Pseudomonas aeruginosa Purine nucleoside phosphorylase PA4543 (PA4543)

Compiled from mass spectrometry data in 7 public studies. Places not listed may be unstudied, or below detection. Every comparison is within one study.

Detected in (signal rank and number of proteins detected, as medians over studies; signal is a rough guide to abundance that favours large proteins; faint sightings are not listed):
• cultured cells (Pseudomonas aeruginosa with Pseudomonas phage phiKZ): no. 860 of 2700 (1 study)
• cultured cells (Pseudomonas aeruginosa with Pseudomonas phage WCHPA-P1): no. 1200 of 3400 (1 study)
• cultured cells: no. 2000 of 3800 (4 studies, 780 to 2500)

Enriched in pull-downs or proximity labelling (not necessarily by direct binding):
• DXPS-ABP 1 adduct pull-down vs biotin control, in pull-downs from Pseudomonas aeruginosa PAO1 lysate with immobilized DXPS-ABP 1 adducts: 2.7x (n=3, technical repeats)